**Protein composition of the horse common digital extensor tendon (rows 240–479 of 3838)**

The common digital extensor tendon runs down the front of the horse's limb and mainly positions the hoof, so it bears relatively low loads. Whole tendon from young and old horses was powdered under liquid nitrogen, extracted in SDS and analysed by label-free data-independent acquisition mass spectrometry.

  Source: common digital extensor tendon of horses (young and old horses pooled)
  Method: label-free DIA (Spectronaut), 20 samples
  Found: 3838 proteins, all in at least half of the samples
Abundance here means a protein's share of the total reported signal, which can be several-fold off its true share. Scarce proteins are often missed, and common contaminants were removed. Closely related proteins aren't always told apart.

240. RDX (Radixin)	0.031%
241. INHCA (Serotransferrin)	0.031%
242. DPT (Dermatopontin)	0.031%
243. LAMB2 (Laminin subunit beta 2)	0.031%
244. HNRNPAB (Heteroous nuclear ribonucleoprotein A/B)	0.031%
245. SPTAN1 (Spectrin alpha, non-erythrocytic 1)	0.031%
246. ITIH2 (Inter-alpha-trypsin inhibitor heavy chain 2)	0.031%
247. NME2 (Nucleoside diphosphate kinase)	0.03%
248. IMPA1 (Inositol-1-monophosphatase)	0.03%
249. MAP4 (Microtubule-associated protein)	0.03%
250. LAMC1 (Laminin subunit gamma 1)	0.03%
251. YWHAE (14-3-3 protein epsilon)	0.029%
252. TYMP (Thymidine phosphorylase)	0.029%
253. RACK1 (Small ribosomal subunit protein RACK1)	0.029%
254. COL3A1 (Collagen type III alpha 1 chain)	0.029%
255. ACTR2 (Actin-related protein 2)	0.029%
256. RAC3 (Rac family small GTPase 3)	0.029%
257. VTN (Vitronectin)	0.029%
258. CLIC1 (Chloride intracellular channel protein 1)	0.029%
259. SPTBN1 (Spectrin beta chain)	0.028%
260. RAB8A (RAB8A, member RAS oncogene family)	0.028%
261. QSOX1 (Sulfhydryl oxidase)	0.028%
262. CS (Citrate synthase)	0.028%
263. HNRNPA3 (RRM domain-containing protein)	0.028%
264. PYGB (Alpha-1,4 glucan phosphorylase)	0.028%
265. RHOC (Ras homolog family member C)	0.028%
266. THBS1 (Thrombospondin 1)	0.027%
267. NID2 (Nidogen 2)	0.027%
268. VCAN (Versican)	0.027%
269. FUS (FUS RNA binding protein)	0.027%
270. IQGAP1 (IQ motif containing GTPase activating protein 1)	0.027%
271. LOC100050992 (Carboxylic ester hydrolase)	0.027%, found in 16 of 20
272. SEPTIN7 (Septin)	0.027%
273. HSPA9 (Stress-70 protein, mitochondrial)	0.027%
274. TTR (Transthyretin)	0.027%
275. SRSF1 (Serine/arginine-rich splicing factor 1)	0.027%
276. PGD (6-phosphogluconate dehydrogenase, decarboxylating)	0.026%
277. PDLIM1 (PDZ and LIM domain 1)	0.026%
278. YWHAQ (14-3-3 protein theta)	0.026%
279. RAB11A (Ras-related protein Rab-11A)	0.026%
280. ADK (Adenosine kinase)	0.026%
281. CAPZB (F-actin-capping protein subunit beta)	0.026%
282. DSTN (Destrin)	0.026%
283. CFB (Complement factor B)	0.025%
284. ACO2 (Aconitate hydratase, mitochondrial)	0.025%
285. ADH5 (Alcohol dehydrogenase class-3)	0.025%
286. CNDP2 (Cytosolic non-specific dipeptidase)	0.025%
287. TPPP3 (Tubulin polymerization-promoting protein family member 3)	0.025%
288. CAPG (Capping actin protein, gelsolin like)	0.025%
289. ATP1A1 (Sodium/potassium-transporting ATPase subunit alpha-1)	0.025%
290. GC (Vitamin D-binding protein)	0.024%
291. COL15A1 (Collagen type XV alpha 1 chain)	0.024%
292. HSPD1 (60 kDa heat shock protein, mitochondrial)	0.024%
293. EEF1G (Elongation factor 1-gamma)	0.024%
294. LRRC15 (Leucine rich repeat containing 15)	0.024%
295. PPL (Periplakin)	0.024%
296. RAP1B (small monomeric GTPase)	0.024%
297. DDAH2 (dimethylargininase)	0.024%
298. DAZAP1 (DAZ associated protein 1)	0.024%
299. GSTM3 (Glutathione S-transferase)	0.024%
300. JCHAIN (Joining chain of multimeric IgA and IgM)	0.024%
301. ALDH2 (Aldehyde dehydrogenase, mitochondrial)	0.024%
302. YWHAG (14-3-3 protein gamma)	0.024%
303. ACTR3 (Actin-related protein 3)	0.024%
304. ASAP2 (ArfGAP with SH3 domain, ankyrin repeat and PH domain 2)	0.024%, found in 19 of 20
305. VAT1 (Vesicle amine transport 1)	0.024%
306. RAC1 (Ras-related C3 botulinum toxin substrate 1)	0.023%
307. PCBP2 (K Homology domain-containing protein)	0.023%
308. ARPC1B (Actin related protein 2/3 complex subunit 1B)	0.023%
309. HNRNPA2B1 (Heterogeneous nuclear ribonucleoproteins A2/B1)	0.023%
310. PGM2 (Phosphoglucomutase 2)	0.023%
311. LAMA5 (Laminin subunit alpha 5)	0.023%
312. HADHB (Trifunctional enzyme subunit beta, mitochondrial)	0.023%
313. LOC100053468 (glutathione transferase)	0.023%
314. GLUD1 (Glutamate dehydrogenase 1, mitochondrial)	0.023%
315. H1-3 (H1.3 linker histone, cluster member)	0.023%, found in 18 of 20
316. LAP3 (Cytosol aminopeptidase)	0.022%
317. VDAC1 (Voltage-dependent anion-selective channel protein 1)	0.022%
318. DLST (Dihydrolipoyllysine-residue succinyltransferase component of 2-oxoglutarate dehydrogenase complex, mitochondrial)	0.022%
319. MYH14 (Myosin heavy chain 14)	0.022%, found in 17 of 20
320. TPP1 (Tripeptidyl peptidase 1)	0.022%
321. H2AZ2 (Histone H2A)	0.022%
322. ITGB1 (Integrin beta)	0.022%
323. SLC25A5 (ADP/ATP translocase)	0.022%
324. H2BC15 (Histone H2B)	0.022%
325. TINAGL1 (Tubulointerstitial nephritis antigen like 1)	0.022%
326. C4BPA (Complement component 4 binding protein alpha)	0.022%
327. TPM1 (Tropomyosin 1)	0.022%
328. RPLP0 (Large ribosomal subunit protein uL10)	0.022%
329. EQMCE1 (MHC class I antigen 3.7)	0.021%
330. CD34 (CD34 molecule)	0.021%
331. CFD (Complement factor D)	0.021%
332. ST13 (ST13 Hsp70 interacting protein)	0.021%
333. SORBS2 (Sorbin and SH3 domain containing 2)	0.021%
334. ANXA7 (Annexin)	0.021%
335. ACAT1 (Acetyl-CoA acetyltransferase, mitochondrial)	0.021%
336. RPS16 (Small ribosomal subunit protein uS9)	0.021%
337. IL34 (Interleukin 34)	0.021%
338. DDOST (Dolichyl-diphosphooligosaccharide--protein glycosyltransferase 48 kDa subunit)	0.021%
339. STOM (Stomatin)	0.021%
340. TUBA4A (Tubulin alpha-4A chain)	0.021%
341. LPP (LIM domain containing preferred translocation partner in lipoma)	0.021%
342. PRDX5 (Peroxiredoxin-5)	0.021%
343. HSPE1 (10 kDa heat shock protein, mitochondrial)	0.021%
344. COL14A1 (Collagen type XIV alpha 1 chain)	0.02%
345. MGST3 (Microsomal glutathione S-transferase 3)	0.02%
346. CAPNS1 (Calpain small subunit 1)	0.02%
347. FSCN1 (Fascin)	0.02%
348. SRSF3 (Serine and arginine rich splicing factor 3)	0.02%
349. PLG (Plasminogen)	0.02%
350. MYH11 (Myosin-11)	0.02%
351. LOC100050904 (Heat shock 70 kDa protein 1-like)	0.02%, found in 16 of 20
352. LOC100049912 (Ras-related protein Rap-1A)	0.02%
353. AEBP1 (AE binding protein 1)	0.02%
354. H1-10 (H1.10 linker histone)	0.02%
355. PODN (Podocan)	0.02%
356. HTRA1 (HtrA serine peptidase 1)	0.02%
357. SNX5 (Sorting nexin)	0.02%
358. PEPD (Peptidase D)	0.019%
359. ACTA1 (Actin, alpha skeletal muscle)	0.019%, found in 16 of 20
360. SSR1 (Translocon-associated protein subunit alpha)	0.019%
361. BLVRB (Biliverdin reductase B)	0.019%
362. RRAS (RAS related)	0.019%
363. ANXA6 (Annexin)	0.019%
364. CRABP1 (Cellular retinoic acid-binding protein 1)	0.019%
365. GPD1L (Glycerol-3-phosphate dehydrogenase)	0.019%
366. HNRNPU (Heteroous nuclear ribonucleoprotein U)	0.019%
367. PDHB (Pyruvate dehydrogenase E1 component subunit beta)	0.019%
368. RAB1B (small monomeric GTPase)	0.019%
369. HMGB2 (High mobility group protein B2)	0.019%
370. ANXA3 (Annexin)	0.019%
371. ANXA11 (Annexin)	0.019%
372. UCHL1 (Ubiquitin carboxyl-terminal hydrolase isozyme L1)	0.019%
373. LOC100053601 (Lipocalin/cytosolic fatty-acid binding domain-containing protein)	0.019%
374. HNRNPC (Heterogeneous nuclear ribonucleoprotein C)	0.018%
375. SET (SET nuclear proto-oncogene)	0.018%
376. MCAM (Melanoma cell adhesion molecule)	0.018%
377. CD44 (CD44 antigen)	0.018%
378. SERPINA3 (Serpin family A member 3)	0.018%
379. CRYAB (Alpha-crystallin B chain)	0.018%
380. NIBAN1 (Niban apoptosis regulator 1)	0.018%
381. HNRNPDL (Heteroous nuclear ribonucleoprotein D like)	0.018%
382. GDI2 (Rab GDP dissociation inhibitor)	0.018%
383. LOC100050760 (Cystatin domain-containing protein)	0.018%
384. NCL (Nucleolin)	0.018%
385. RPS14 (Ribosomal protein S14)	0.017%
386. LIMS1 (LIM and senescent cell antigen-like-containing domain protein)	0.017%
387. PRDX2 (Peroxiredoxin-2)	0.017%
388. SEPTIN11 (Septin)	0.017%
389. CP (Ceruloplasmin)	0.017%
390. LIMS2 (LIM zinc finger domain containing 2)	0.017%, found in 19 of 20
391. TLN1 (Talin 1)	0.017%
392. LAMP1 (Lysosomal associated membrane protein 1)	0.017%
393. CLIC4 (Chloride intracellular channel protein)	0.017%
394. S100A13 (S100 calcium binding protein A13)	0.017%
395. FHL1 (Four and a half LIM domains 1)	0.017%
396. PAFAH1B1 (Platelet-activating factor acetylhydrolase IB subunit alpha)	0.017%
397. HADHA (enoyl-CoA hydratase)	0.017%
398. CLTC (Clathrin heavy chain)	0.017%
399. ITGA5 (Integrin subunit alpha 5)	0.017%
400. GNB2 (G protein subunit beta 2)	0.017%
401. ESD (S-formylglutathione hydrolase)	0.017%
402. LOC100051065 (Carboxylic ester hydrolase)	0.017%
403. K9K211 (RRM domain-containing protein)	0.016%
404. EFEMP2 (EGF containing fibulin extracellular matrix protein 2)	0.016%
405. MFAP5 (Microfibril associated protein 5)	0.016%
406. DDX5 (RNA helicase)	0.016%
407. EPB41L2 (Erythrocyte membrane protein band 4.1 like 2)	0.016%
408. RBMX (RNA-binding motif protein, X chromosome)	0.016%
409. RCN3 (Reticulocalbin 3)	0.016%
410. PDIA6 (Protein disulfide-isomerase A6)	0.016%
411. EFEMP1 (EGF containing fibulin extracellular matrix protein 1)	0.016%
412. ASPH (Aspartate beta-hydroxylase)	0.016%
413. GPI (Glucose-6-phosphate isomerase)	0.016%
414. RAB2A (Ras-related protein Rab-2A)	0.016%
415. F6ZNY8 (E2 ubiquitin-conjugating enzyme)	0.016%
416. RUVBL1 (RuvB-like helicase)	0.016%
417. GLIPR2 (GLI pathosis related 2)	0.016%
418. RPL12 (Large ribosomal subunit protein uL11)	0.016%
419. PHB1 (Prohibitin)	0.016%
420. C9 (Complement component C9)	0.016%
421. CA1 (Carbonic anhydrase)	0.016%
422. SLC25A3 (Solute carrier family 25 member 3)	0.016%
423. AZGP1 (Alpha-2-glycoprotein 1, zinc-binding)	0.016%
424. AFM (Afamin)	0.016%
425. THBS2 (Thrombospondin 2)	0.016%
426. TNS1 (Tensin 1)	0.016%
427. KNG1 (Kininogen 1)	0.016%
428. RHOA (Transforming protein RhoA)	0.016%
429. CCT8 (T-complex protein 1 subunit theta)	0.016%
430. KCTD12 (Potassium channel tetramerization domain containing 12)	0.015%
431. PTPA (Serine/threonine-protein phosphatase 2A activator)	0.015%
432. RBP4 (Retinol-binding protein 4)	0.015%, found in 19 of 20
433. PGLS (6-phosphogluconolactonase)	0.015%
434. AOC3 (Amine oxidase)	0.015%
435. POSTN (Periostin)	0.015%
436. LOC100054601 (Xanthine dehydrogenase/oxidase)	0.015%
437. RPL30 (Large ribosomal subunit protein eL30)	0.015%
438. EIF5A2 (Eukaryotic translation initiation factor 5A)	0.015%
439. LOC100052045 (Annexin)	0.015%
440. COX4I1 (Cytochrome c oxidase subunit 4 isoform 1, mitochondrial)	0.015%
441. CNN3 (Calponin)	0.015%
442. PTGES3 (Prostaglandin E synthase 3)	0.015%
443. G6PD (Glucose-6-phosphate 1-dehydrogenase)	0.015%
444. AAMDC (Adiposis associated Mth938 domain containing)	0.015%
445. ZYX (Zyxin)	0.015%
446. RAB6B (RAB6B, member RAS oncogene family)	0.015%, found in 18 of 20
447. AOX1 (aldehyde oxidase)	0.015%
448. GLO1 (Lactoylglutathione lyase)	0.015%
449. A0A5F5PJ00 (Ig-like domain-containing protein)	0.015%
450. NANS (N-acetylneuraminate synthase)	0.015%
451. ATP5PD (ATP synthase subunit d, mitochondrial)	0.015%
452. EIF4A1 (ATP-dependent RNA helicase)	0.015%
453. TXNDC17 (Thioredoxin domain-containing protein 17)	0.015%
454. UGDH (UDP-glucose 6-dehydrogenase)	0.015%
455. RPS6 (40S ribosomal protein S6)	0.015%
456. PRDX3 (Thioredoxin-dependent peroxide reductase, mitochondrial)	0.015%
457. CAPN2 (Calpain-2 catalytic subunit)	0.015%
458. MYADM (Myeloid associated differentiation marker)	0.015%
459. LOC100058290 (Glutathione S-transferase)	0.014%
460. PGRMC1 (Membrane-associated progesterone receptor component 1)	0.014%
461. MYO1C (Myosin IC)	0.014%
462. ANP32A (Acidic leucine-rich nuclear phosphoprotein 32 family member)	0.014%
463. ABHD14B (Abhydrolase domain containing 14B)	0.014%
464. CAST (Calpastatin)	0.014%
465. APOA4 (Apolipoprotein A-IV)	0.014%
466. CYP27A1 (Cytochrome P450 family 27 subfamily A member 1)	0.014%, found in 19 of 20
467. HNRNPH1 (Heteroous nuclear ribonucleoprotein H1)	0.014%
468. WARS1 (Tryptophan--tRNA ligase, cytoplasmic)	0.014%
469. UBA1 (E1 ubiquitin-activating enzyme)	0.014%
470. HNRNPM (Heteroous nuclear ribonucleoprotein M)	0.014%
471. AK1 (nucleoside-triphosphate--adenylate kinase)	0.014%
472. CANX (Calnexin)	0.014%
473. MAOA (Amine oxidase [flavin-containing] A)	0.014%
474. FBLN5 (Fibulin 5)	0.014%
475. ARGLU1 (Arginine and glutamate rich 1)	0.014%, found in 14 of 20
476. F7DAH0 (Chloride intracellular channel protein 1)	0.014%, found in 17 of 20
477. NID1 (Nidogen 1)	0.014%
478. CCT3 (T-complex protein 1 subunit gamma)	0.014%
479. ALDH7A1 (aldehyde dehydrogenase (NAD(+)))	0.014%